== mRRF1, Ribosome-recycling factor, mitochondrial in Drosophila melanogaster ==

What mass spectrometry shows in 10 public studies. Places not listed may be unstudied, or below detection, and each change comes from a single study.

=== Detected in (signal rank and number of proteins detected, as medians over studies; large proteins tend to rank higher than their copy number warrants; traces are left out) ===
testis  no. 1500 of 5700 (1 study)
flight muscle  no. 1100 of 2200 (1 study)
embryo  no. 1100 of 1600 (1 study)
prepupa  no. 2300 of 6900 (1 study)
head  no. 2400 of 5100 (2 studies, 2100 to 2700)
S2R+ cells  no. 2500 of 4200 (1 study)
larva  no. 3100 of 5100 (2 studies, 2700 to 3400)

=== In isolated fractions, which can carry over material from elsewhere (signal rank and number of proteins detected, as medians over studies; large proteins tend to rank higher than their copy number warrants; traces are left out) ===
L2-4 cells, chromatin  no. 480 of 3400 (1 study)
L2-4 cells, soluble nuclear extract  no. 1100 of 3800 (1 study)

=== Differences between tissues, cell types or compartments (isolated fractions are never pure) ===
jump muscle vs flight muscle [Drosophila melanogaster]: 2.6× lower (n=2)